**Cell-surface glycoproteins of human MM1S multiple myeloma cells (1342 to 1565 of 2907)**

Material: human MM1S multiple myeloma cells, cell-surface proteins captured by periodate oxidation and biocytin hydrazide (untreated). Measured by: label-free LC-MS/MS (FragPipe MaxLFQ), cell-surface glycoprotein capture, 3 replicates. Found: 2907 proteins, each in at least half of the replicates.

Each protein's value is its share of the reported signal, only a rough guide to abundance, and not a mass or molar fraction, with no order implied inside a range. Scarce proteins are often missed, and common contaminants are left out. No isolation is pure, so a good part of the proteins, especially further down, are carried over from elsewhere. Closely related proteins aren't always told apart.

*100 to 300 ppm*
- ABCB6 (ATP-binding cassette sub-family B member 6) [Q9NP58] | known location: cell membrane and mitochondrion
- ABCF3 (ATP-binding cassette sub-family F member 3) [Q9NUQ8]
- ABHD16A (Phosphatidylserine lipase ABHD16A) [O95870] | known location: membrane
- ABI1 (Abl interactor 1) [Q8IZP0] | known location: cytoplasm and nucleus
- ACOT7 (Cytosolic acyl coenzyme A thioester hydrolase) [O00154] | known location: cytoplasm and cytosol
- ACP2 (Lysosomal acid phosphatase) [P11117] | known location: lysosome
- ACSL5 (Long-chain-fatty-acid--CoA ligase 5) [Q9ULC5] | known location: mitochondrion and endoplasmic reticulum
- ADAM22 (Disintegrin and metalloproteinase domain-containing protein 22) [Q9P0K1] | known location: cell membrane and cell projection
- ADD1 (Alpha-adducin) [P35611] | known location: cytoplasm and cytoskeleton
- ADPRS (ADP-ribosylhydrolase ARH3) [Q9NX46] | known location: nucleus and cytoplasm
- AK2 (Adenylate kinase 2, mitochondrial) [P54819] | known location: mitochondrion
- ALYREF (THO complex subunit 4) [Q86V81] | known location: nucleus and cytoplasm
- AP1G1 (AP-1 complex subunit gamma-1) [O43747] | known location: Golgi and cytoplasmic vesicle
- AP3M1 (AP-3 complex subunit mu-1) [Q9Y2T2] | known location: Golgi and cytoplasmic vesicle membrane
- API5 (Apoptosis inhibitor 5) [Q9BZZ5] | known location: nucleus and cytoplasm
- APOBEC3B (DNA dC->dU-editing enzyme APOBEC-3B) [Q9UH17] | known location: nucleus
- APOOL (MICOS complex subunit MIC27) [Q6UXV4] | known location: mitochondrion
- ARFGAP2 (ADP-ribosylation factor GTPase-activating protein 2) [Q8N6H7] | known location: cytoplasm and Golgi
- ARHGAP17 (Rho GTPase-activating protein 17) [Q68EM7] | known location: membrane and cytoplasm
- ARL6IP4 (ADP-ribosylation factor-like protein 6-interacting protein 4) [Q66PJ3] | known location: nucleus and nucleolus
- ASCC3 (Activating signal cointegrator 1 complex subunit 3) [Q8N3C0] | known location: nucleus and cytoplasm
- ATP6V1A (V-type proton ATPase catalytic subunit A) [P38606] | known location: cytoplasm and cytosol
- AUP1 (Lipid droplet-regulating VLDL assembly factor AUP1) [Q9Y679] | known location: endoplasmic reticulum and lipid droplet
- B4GALT3 (Beta-1,4-galactosyltransferase 3) [O60512] | known location: Golgi
- BAX (Apoptosis regulator BAX) [Q07812] | known location: mitochondrion and cytoplasm
- BTN3A1 (Butyrophilin subfamily 3 member A1) [O00481] | known location: cell membrane
- C2CD5 (C2 domain-containing protein 5) [Q86YS7] | known location: cytoplasmic vesicle membrane and cytoplasm
- CARMIL2 (Capping protein, Arp2/3 and myosin-I linker protein 2) [Q6F5E8] | known location: cytoplasm and cytoskeleton
- CCAR1 (Cell division cycle and apoptosis regulator protein 1) [Q8IX12] | known location: cytoplasm and perinuclear region
- CDC37 (Hsp90 co-chaperone Cdc37) [Q16543] | known location: cytoplasm
- CHMP4B (Charged multivesicular body protein 4b) [Q9H444] | known location: cytoplasm and cytosol
- CISD1 (CDGSH iron-sulfur domain-containing protein 1) [Q9NZ45] | known location: mitochondrion
- CLINT1 (Clathrin interactor 1) [Q14677] | known location: cytoplasm and perinuclear region
- CNOT3 (CCR4-NOT transcription complex subunit 3) [O75175] | known location: cytoplasm and nucleus
- COPS4 (COP9 signalosome complex subunit 4) [Q9BT78] | known location: cytoplasm and nucleus
- CPD (Carboxypeptidase D) [O75976] | known location: cell membrane
- CPSF6 (Cleavage and polyadenylation specificity factor subunit 6) [Q16630] | known location: nucleus and nucleoplasm
- CSDE1 (Cold shock domain-containing protein E1) [O75534] | known location: cytoplasm and stress granule
- CSNK2A2 (Casein kinase II subunit alpha') [P19784] | known location: nucleus and cytoplasm
- CUL3 (Cullin-3) [Q13618] | known location: nucleus and Golgi
- DAZAP1 (DAZ-associated protein 1) [Q96EP5] | known location: cytoplasm and nucleus
- DCAF1 (DDB1- and CUL4-associated factor 1) [Q9Y4B6] | known location: cytoplasm and nucleus
- DDX27 (Probable ATP-dependent RNA helicase DDX27) [Q96GQ7] | known location: nucleus and nucleolus
- DDX46 (Probable ATP-dependent RNA helicase DDX46) [Q7L014] | known location: nucleus and cajal body
- DDX47 (Probable ATP-dependent RNA helicase DDX47) [Q9H0S4] | known location: nucleus and nucleolus
- DDX52 (Probable ATP-dependent RNA helicase DDX52) [Q9Y2R4] | known location: nucleus and nucleolus
- DDX6 (Probable ATP-dependent RNA helicase DDX6) [P26196] | known location: cytoplasm and p-body
- DHRS7B (Dehydrogenase/reductase SDR family member 7B) [Q6IAN0] | known location: endoplasmic reticulum
- DHX30 (ATP-dependent RNA helicase DHX30) [Q7L2E3] | known location: cytoplasm and mitochondrion
- DNAAF5 (Dynein axonemal assembly factor 5) [Q86Y56] | known location: cytoplasm and dynein axonemal particle
- DNAJA1 (DnaJ homolog subfamily A member 1) [P31689] | known location: membrane and cytoplasm
- DNASE1L1 (Deoxyribonuclease-1-like 1) [P49184] | known location: endoplasmic reticulum
- DOCK10 (Dedicator of cytokinesis protein 10) [Q96BY6] | known location: nucleus and cytoplasm
- DPP7 (Dipeptidyl peptidase 2) [Q9UHL4] | known location: lysosome and cytoplasmic vesicle
- DSP (Desmoplakin) [P15924] | known location: cell junction and desmosome
- DSTN (Destrin) [P60981]
- DUT (Deoxyuridine 5'-triphosphate nucleotidohydrolase, mitochondrial) [P33316] | known location: nucleus and mitochondrion
- EDC4 (Enhancer of mRNA-decapping protein 4) [Q6P2E9] | known location: cytoplasm and p-body
- EIF2B2 (Translation initiation factor eIF2B subunit beta) [P49770] | known location: cytoplasm and cytosol
- EIF2B4 (Translation initiation factor eIF2B subunit delta) [Q9UI10] | known location: cytoplasm and cytosol
- EML4 (Echinoderm microtubule-associated protein-like 4) [Q9HC35] | known location: cytoplasm and cytoskeleton
- ERMP1 (Endoplasmic reticulum metallopeptidase 1) [Q7Z2K6] | known location: endoplasmic reticulum
- FANCI (Fanconi anemia group I protein) [Q9NVI1] | known location: nucleus and cytoplasm
- FIBP (Acidic fibroblast growth factor intracellular-binding protein) [O43427] | known location: nucleus and endomembrane system
- FKBP11 (Peptidyl-prolyl cis-trans isomerase FKBP11) [Q9NYL4] | known location: membrane
- FLAD1 (FAD synthase) [Q8NFF5] | known location: mitochondrion and cytoplasm
- G6PD (Glucose-6-phosphate 1-dehydrogenase) [P11413] | known location: cytoplasm and cytosol
- GAPVD1 (GTPase-activating protein and VPS9 domain-containing protein 1) [Q14C86] | known location: membrane and endosome
- GATD3B (Putative glutamine amidotransferase-like class 1 domain-containing protein 3B, mitochondrial) [A0A0B4J2D5]
- GBE1 (1,4-alpha-glucan-branching enzyme) [Q04446]
- GBP1 (Guanylate-binding protein 1) [P32455] | known location: cytoplasmic vesicle membrane and Golgi
- GET3 (ATPase GET3) [O43681] | known location: cytoplasm and endoplasmic reticulum
- GLIPR1 (Glioma pathogenesis-related protein 1) [P48060] | known location: membrane
- GLRX (Glutaredoxin-1) [P35754] | known location: cytoplasm
- GMPS (GMP synthase [glutamine-hydrolyzing]) [P49915] | known location: cytoplasm and cytosol
- GNA13 (Guanine nucleotide-binding protein subunit alpha-13) [Q14344] | known location: cell membrane and melanosome
- GPR89A (Golgi pH regulator A) [B7ZAQ6] | known location: Golgi
- GYS1 (Glycogen [starch] synthase, muscle) [P13807]
- HACD2 (Very-long-chain (3R)-3-hydroxyacyl-CoA dehydratase 2) [Q6Y1H2] | known location: endoplasmic reticulum
- HCLS1 (Hematopoietic lineage cell-specific protein) [P14317] | known location: membrane and cytoplasm
- HDDC3 (Guanosine-3',5'-bis(diphosphate) 3'-pyrophosphohydrolase MESH1) [Q8N4P3]
- HEATR1 (HEAT repeat-containing protein 1) [Q9H583] | known location: nucleus and nucleolus
- HK1 (Hexokinase-1) [P19367] | known location: mitochondrion and cytoplasm
- HSD17B11 (Estradiol 17-beta-dehydrogenase 11) [Q8NBQ5] | known location: endoplasmic reticulum and lipid droplet
- HSPA4 (Heat shock 70 kDa protein 4) [P34932] | known location: cytoplasm
- HYCC1 (Hyccin) [Q9BYI3] | known location: cytoplasm and cytosol
- IGFLR1 (IGF-like family receptor 1) [Q9H665] | known location: cell membrane
- INPP5D (Phosphatidylinositol 3,4,5-trisphosphate 5-phosphatase 1) [Q92835] | known location: cytoplasm and cell membrane
- KARS1 (Lysine--tRNA ligase) [Q15046] | known location: cytoplasm and cytosol
- KIF5B (Kinesin-1 heavy chain) [P33176] | known location: cytoplasm and cytoskeleton
- LARP1 (La-related protein 1) [Q6PKG0] | known location: cytoplasm and cytoplasmic granule
- LAS1L (Ribosomal biogenesis protein LAS1L) [Q9Y4W2] | known location: nucleus and nucleolus
- LCLAT1 (Lysocardiolipin acyltransferase 1) [Q6UWP7] | known location: endoplasmic reticulum
- LIG1 (DNA ligase 1) [P18858] | known location: nucleus
- LIME1 (Lck-interacting transmembrane adapter 1) [Q9H400] | known location: cell membrane
- LMNB2 (Lamin-B2) [Q03252] | known location: nucleus
- LPCAT3 (Lysophospholipid acyltransferase 5) [Q6P1A2] | known location: endoplasmic reticulum
- LYAR (Cell growth-regulating nucleolar protein) [Q9NX58] | known location: nucleus and nucleolus
- MAPRE2 (Microtubule-associated protein RP/EB family member 2) [Q15555] | known location: cytoplasm and cytoskeleton
- ME2 (NAD-dependent malic enzyme, mitochondrial) [P23368] | known location: mitochondrion
- MIA3 (Transport and Golgi organization protein 1 homolog) [Q5JRA6] | known location: endoplasmic reticulum
- MICAL1 ([F-actin]-monooxygenase MICAL1) [Q8TDZ2] | known location: cytoplasm and cytoskeleton
- MMS19 (MMS19 nucleotide excision repair protein homolog) [Q96T76] | known location: nucleus and cytoplasm
- MORC2 (ATPase MORC2) [Q9Y6X9] | known location: nucleus and cytoplasm
- MRPL20 (Large ribosomal subunit protein bL20m) [Q9BYC9] | known location: mitochondrion
- MRPL22 (Large ribosomal subunit protein uL22m) [Q9NWU5] | known location: mitochondrion
- MRPL24 (Large ribosomal subunit protein uL24m) [Q96A35] | known location: mitochondrion
- MRPL38 (Large ribosomal subunit protein mL38) [Q96DV4] | known location: mitochondrion
- MRPL43 (Large ribosomal subunit protein mL43) [Q8N983] | known location: mitochondrion
- MRPL44 (Large ribosomal subunit protein mL44) [Q9H9J2] | known location: mitochondrion
- MRPL9 (Large ribosomal subunit protein bL9m) [Q9BYD2] | known location: mitochondrion
- MRPS10 (Small ribosomal subunit protein uS10m) [P82664] | known location: mitochondrion
- MRPS18B (Small ribosomal subunit protein mS40) [Q9Y676] | known location: mitochondrion
- MRPS2 (Small ribosomal subunit protein uS2m) [Q9Y399] | known location: mitochondrion
- MRTO4 (mRNA turnover protein 4 homolog) [Q9UKD2] | known location: nucleus and nucleolus
- MSRA (Mitochondrial peptide methionine sulfoxide reductase) [Q9UJ68] | known location: mitochondrion and cytoplasm
- MTHFD2 (Bifunctional methylenetetrahydrofolate dehydrogenase/cyclohydrolase, mitochondrial) [P13995] | known location: mitochondrion
- MTX1 (Metaxin-1) [Q13505] | known location: membrane and mitochondrion
- MTX2 (Metaxin-2) [O75431] | known location: mitochondrion
- NAA10 (N-alpha-acetyltransferase 10) [P41227] | known location: cytoplasm and nucleus
- NARS1 (Asparagine--tRNA ligase, cytoplasmic) [O43776] | known location: cytoplasm
- NDRG1 (Protein NDRG1) [Q92597] | known location: cytoplasm and cytosol
- NECTIN3 (Nectin-3) [Q9NQS3] | known location: cell membrane and postsynaptic cell membrane
- NEK7 (Serine/threonine-protein kinase Nek7) [Q8TDX7] | known location: nucleus and cytoplasm
- NELFCD (Negative elongation factor C/D) [Q8IXH7] | known location: nucleus
- NIBAN1 (Protein Niban 1) [Q9BZQ8] | known location: cytoplasm and membrane
- NOL9 (Polynucleotide 5'-hydroxyl-kinase NOL9) [Q5SY16] | known location: nucleus and nucleolus
- NOLC1 (Nucleolar and coiled-body phosphoprotein 1) [Q14978] | known location: nucleus and nucleolus
- NOM1 (Nucleolar MIF4G domain-containing protein 1) [Q5C9Z4] | known location: nucleus and nucleolus
- NRDC (Nardilysin) [O43847] | known location: mitochondrion and cell projection
- NUP160 (Nuclear pore complex protein Nup160) [Q12769] | known location: nucleus and nuclear pore complex
- OS9 (Protein OS-9) [Q13438] | known location: endoplasmic reticulum
- PAFAH1B2 (Platelet-activating factor acetylhydrolase IB subunit alpha2) [P68402] | known location: cytoplasm
- PCK2 (Phosphoenolpyruvate carboxykinase [GTP], mitochondrial) [Q16822] | known location: mitochondrion
- PIGS (GPI-anchor transamidase component PIGS) [Q96S52] | known location: endoplasmic reticulum
- PM20D2 (Xaa-Arg dipeptidase) [Q8IYS1]
- PPP1R16B (Protein phosphatase 1 regulatory inhibitor subunit 16B) [Q96T49] | known location: cell membrane and nucleus
- PPP2R2A (Serine/threonine-protein phosphatase 2A 55 kDa regulatory subunit B alpha isoform) [P63151]
- PRKAR1A (cAMP-dependent protein kinase type I-alpha regulatory subunit) [P10644] | known location: cell membrane
- PRKD2 (Serine/threonine-protein kinase D2) [Q9BZL6] | known location: cytoplasm and cell membrane
- PRPF19 (Pre-mRNA-processing factor 19) [Q9UMS4] | known location: nucleus and nucleoplasm
- PSMA3 (Proteasome subunit alpha type-3) [P25788] | known location: cytoplasm and nucleus
- PSMB3 (Proteasome subunit beta type-3) [P49720] | known location: cytoplasm and nucleus
- PSPC1 (Paraspeckle component 1) [Q8WXF1] | known location: nucleus and nucleolus
- PTPMT1 (Phosphatidylglycerophosphatase and protein-tyrosine phosphatase 1) [Q8WUK0] | known location: mitochondrion
- PTPRK (Receptor-type tyrosine-protein phosphatase kappa) [Q15262] | known location: cell junction and adherens junction
- PTRH2 (Peptidyl-tRNA hydrolase 2, mitochondrial) [Q9Y3E5] | known location: mitochondrion
- PUM3 (Pumilio homolog 3) [Q15397] | known location: nucleus and nucleolus
- RAB18 (Ras-related protein Rab-18) [Q9NP72] | known location: endoplasmic reticulum and Golgi
- RAB24 (Ras-related protein Rab-24) [Q969Q5] | known location: cytoplasm and cytosol
- RAB5B (Ras-related protein Rab-5B) [P61020] | known location: cell membrane and early endosome membrane
- RASA2 (Ras GTPase-activating protein 2) [Q15283] | known location: cytoplasm and perinuclear region
- RBM28 (RNA-binding protein 28) [Q9NW13] | known location: nucleus and nucleolus
- RBM8A (RNA-binding protein 8A) [Q9Y5S9] | known location: nucleus and cytoplasm
- RBMX (RNA-binding motif protein, X chromosome) [P38159] | known location: nucleus
- RER1 (Protein RER1) [O15258] | known location: Golgi
- RETSAT (All-trans-retinol 13,14-reductase) [Q6NUM9] | known location: endoplasmic reticulum
- RHBDF2 (Inactive rhomboid protein 2) [Q6PJF5] | known location: endoplasmic reticulum and cell membrane
- RNH1 (Ribonuclease inhibitor) [P13489] | known location: cytoplasm and nucleus
- RPF2 (Ribosome production factor 2 homolog) [Q9H7B2] | known location: nucleus and nucleolus
- RRP1B (Ribosomal RNA processing protein 1 homolog B) [Q14684] | known location: nucleus and nucleolus
- RTN4RL2 (Reticulon-4 receptor-like 2) [Q86UN3] | known location: cell membrane and membrane raft
- SACM1L (Phosphatidylinositol-3-phosphatase SAC1) [Q9NTJ5] | known location: endoplasmic reticulum and Golgi
- SAE1 (SUMO-activating enzyme subunit 1) [Q9UBE0] | known location: nucleus
- SAP18 (Histone deacetylase complex subunit SAP18) [O00422] | known location: nucleus and cytoplasm
- SAR1B (Small COPII coat GTPase SAR1B) [Q9Y6B6] | known location: endoplasmic reticulum and Golgi
- SCFD1 (Sec1 family domain-containing protein 1) [Q8WVM8] | known location: cytoplasm and endoplasmic reticulum
- SCRIB (Protein scribble homolog) [Q14160] | known location: cell membrane and cell junction
- SCYL1 (N-terminal kinase-like protein) [Q96KG9] | known location: cytoplasm and cytoskeleton
- SDF4 (45 kDa calcium-binding protein) [Q9BRK5] | known location: Golgi and cytoplasm
- SDHB (Succinate dehydrogenase [ubiquinone] iron-sulfur subunit, mitochondrial) [P21912] | known location: mitochondrion
- SEC24D (Protein transport protein Sec24D) [O94855] | known location: cytoplasmic vesicle and copii-coated vesicle membrane
- SELENOT (Thioredoxin reductase-like selenoprotein T) [P62341] | known location: endoplasmic reticulum
- SELL (L-selectin) [P14151] | known location: cell membrane
- SKIC2 (Superkiller complex protein 2) [Q15477] | known location: nucleus and cytoplasm
- SLC12A7 (Solute carrier family 12 member 7) [Q9Y666] | known location: cell membrane
- SLC20A1 (Sodium-dependent phosphate transporter 1) [Q8WUM9] | known location: cell membrane
- SLC25A13 (Electrogenic aspartate/glutamate antiporter SLC25A13, mitochondrial) [Q9UJS0] | known location: mitochondrion
- SLC25A19 (Mitochondrial thiamine pyrophosphate carrier) [Q9HC21] | known location: mitochondrion
- SLC25A22 (Mitochondrial glutamate carrier 1) [Q9H936] | known location: mitochondrion
- SLC27A2 (Long-chain fatty acid transport protein 2) [O14975] | known location: endoplasmic reticulum and peroxisome
- SLC4A4 (Electrogenic sodium bicarbonate cotransporter 1) [Q9Y6R1] | known location: basolateral cell membrane and cell membrane
- SLC9A9 (Sodium/hydrogen exchanger 9) [Q8IVB4] | known location: late endosome membrane and early endosome membrane
- SOD2 (Superoxide dismutase [Mn], mitochondrial) [P04179] | known location: mitochondrion
- SRSF7 (Serine/arginine-rich splicing factor 7) [Q16629] | known location: nucleus and cytoplasm
- ST13 (Hsc70-interacting protein) [P50502] | known location: cytoplasm
- STAU2 (Double-stranded RNA-binding protein Staufen homolog 2) [Q9NUL3] | known location: cytoplasm and nucleus
- STRBP (Spermatid perinuclear RNA-binding protein) [Q96SI9] | known location: cytoplasm
- STS (Steryl-sulfatase) [P08842] | known location: cytoplasmic vesicle and secretory vesicle
- STXBP2 (Syntaxin-binding protein 2) [Q15833]
- SULF2 (Extracellular sulfatase Sulf-2) [Q8IWU5] | known location: endoplasmic reticulum and Golgi
- SYK (Tyrosine-protein kinase SYK) [P43405] | known location: cell membrane and cytoplasm
- TCIRG1 (V-type proton ATPase 116 kDa subunit a 3) [Q13488] | known location: membrane
- TES (Testin) [Q9UGI8] | known location: cytoplasm and cell junction
- TFB1M (Dimethyladenosine transferase 1, mitochondrial) [Q8WVM0] | known location: mitochondrion
- THOC1 (THO complex subunit 1) [Q96FV9] | known location: nucleus and nucleoplasm
- TIMM23 (Mitochondrial import inner membrane translocase subunit Tim23) [O14925] | known location: mitochondrion
- TMCO1 (Calcium load-activated calcium channel) [Q9UM00] | known location: endoplasmic reticulum and Golgi
- TMEM126A (Transmembrane protein 126A) [Q9H061] | known location: mitochondrion
- TMEM214 (Transmembrane protein 214) [Q6NUQ4] | known location: endoplasmic reticulum
- TMEM259 (Membralin) [Q4ZIN3] | known location: endoplasmic reticulum
- TMEM94 (Transmembrane protein 94) [Q12767] | known location: endoplasmic reticulum
- TMX4 (Thioredoxin-related transmembrane protein 4) [Q9H1E5] | known location: nucleus and endoplasmic reticulum
- TOR1A (Torsin-1A) [O14656] | known location: endoplasmic reticulum and nucleus
- TPP1 (Tripeptidyl-peptidase 1) [O14773] | known location: lysosome and melanosome
- TSPAN33 (Tetraspanin-33) [Q86UF1] | known location: cell membrane and cell junction
- TUBGCP2 (Gamma-tubulin complex component 2) [Q9BSJ2] | known location: cytoplasm and cytoskeleton
- TUBGCP3 (Gamma-tubulin complex component 3) [Q96CW5] | known location: cytoplasm and cytoskeleton
- UBA2 (SUMO-activating enzyme subunit 2) [Q9UBT2] | known location: cytoplasm and nucleus
- UBAP2L (Ubiquitin-associated protein 2-like) [Q14157] | known location: nucleus and chromosome
- UBE2E2 (Ubiquitin-conjugating enzyme E2 E2) [Q96LR5]
- UBE3A (Ubiquitin-protein ligase E3A) [Q05086] | known location: cytoplasm and nucleus
- UFSP2 (Ufm1-specific protease 2) [Q9NUQ7] | known location: endoplasmic reticulum and cytoplasm
- UGP2 (UTP--glucose-1-phosphate uridylyltransferase) [Q16851] | known location: cytoplasm
- UPF1 (Regulator of nonsense transcripts 1) [Q92900] | known location: cytoplasm and p-body
- USP9X (Ubiquitin carboxyl-terminal hydrolase 9X) [Q93008] | known location: cytoplasm and cytosol
- VAC14 (Protein VAC14 homolog) [Q08AM6] | known location: endosome membrane and microsome membrane
- VPS4A (Vacuolar protein sorting-associated protein 4A) [Q9UN37] | known location: late endosome membrane and midbody
- VWA8 (von Willebrand factor A domain-containing protein 8) [A3KMH1] | known location: mitochondrion and peroxisome
- WASHC5 (WASH complex subunit 5) [Q12768] | known location: cytoplasm and cytosol
- XPO5 (Exportin-5) [Q9HAV4] | known location: nucleus and cytoplasm
- YIPF5 (Protein YIPF5) [Q969M3] | known location: endoplasmic reticulum and Golgi
- YME1L1 (ATP-dependent zinc metalloprotease YME1L1) [Q96TA2] | known location: mitochondrion
- ZW10 (Centromere/kinetochore protein zw10 homolog) [O43264] | known location: cytoplasm and endoplasmic reticulum